# Pseudomonas putida PP_1262 – Transcriptional regulator, LysR family

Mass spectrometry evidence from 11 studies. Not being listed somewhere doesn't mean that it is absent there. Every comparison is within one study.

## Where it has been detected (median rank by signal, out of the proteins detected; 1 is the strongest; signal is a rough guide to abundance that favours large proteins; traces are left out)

- cultured cells — #1300 of 2000 (10 studies, middle half 1200 to 1400)

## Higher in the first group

- Pseudomonas putida KT2440 isoprenol-producing CRISPRi strains | CRISPRi of PP_0812, PP_0815 vs control strain | 3.3-fold (n=3)
- rhamnolipid-producing Pseudomonas putida JAG1 (KT2440 derivative) cells grown in M9 mineral medium | acetate vs glucose as sole carbon source | 2.3-fold (n=5)